Title: Mitochondrial import inner membrane translocase subunit Tim13 (Tim13) in Drosophila melanogaster

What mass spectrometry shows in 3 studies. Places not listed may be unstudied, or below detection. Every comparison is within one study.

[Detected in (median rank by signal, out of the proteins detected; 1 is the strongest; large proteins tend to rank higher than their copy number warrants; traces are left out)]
midgut; rank 1000 of 2400 (1 study)
testis; rank 2100 of 5700 (1 study)

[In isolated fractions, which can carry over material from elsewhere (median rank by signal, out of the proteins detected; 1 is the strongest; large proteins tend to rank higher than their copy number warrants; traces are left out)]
embryo, nucleus; rank 340 of 3600 (1 study)

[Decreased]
0 h RPF vs -4 h RPF, in midguts of w1118 Drosophila melanogaster animals: 2.1-fold (n=4)